## Sus scrofa RAC2 (Rac family small GTPase 2)

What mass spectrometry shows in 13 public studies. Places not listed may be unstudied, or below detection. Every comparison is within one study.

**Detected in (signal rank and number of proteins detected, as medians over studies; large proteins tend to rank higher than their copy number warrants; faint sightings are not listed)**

  peripheral blood mononuclear cells	rank 180 of 2800 (1 study)
  proximal colon	rank 200 of 3500 (1 study)
  distal colon	rank 240 of 3200 (1 study)
  cecum	rank 390 of 3500 (1 study)
  duodenum	rank 420 of 3500 (1 study)
  stomach fundus	rank 430 of 2400 (1 study)
  lung	rank 730 of 6100 (1 study)
  lung	rank 650 of 4600 (1 study)
  right atrium	rank 740 of 5200 (1 study)
  left atrium	rank 820 of 5200 (1 study)
  right ventricle	rank 910 of 5000 (1 study)
  left ventricle	rank 930 of 5000 (1 study)
  airway leukocytes	rank 680 of 2400 (1 study)
  blood plasma	rank 520 of 1000 (1 study)
  small intestine submucosa	rank 620 of 1300 (1 study)
  vocal fold	rank 820 of 1600 (1 study)
  lung upper lobe	rank 1300 of 2900 (1 study)
  lung lower lobe	rank 1400 of 3200 (1 study)
  sperm	rank 1200 of 1800 (1 study)
  stomach pylorus	rank 2000 of 3000 (1 study)
  pancreatic ductal organoids	rank 3700 of 8300 (1 study)

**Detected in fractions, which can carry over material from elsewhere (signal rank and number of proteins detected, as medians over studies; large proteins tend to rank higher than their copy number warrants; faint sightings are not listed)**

  gastric parietal cells, tubulovesicles	rank 100 of 2400 (1 study)
  gastric parietal cells, stimulation-associated vesicles	rank 180 of 2400 (1 study)
  small intestine, decellularized extracellular matrix	rank 220 of 730 (1 study)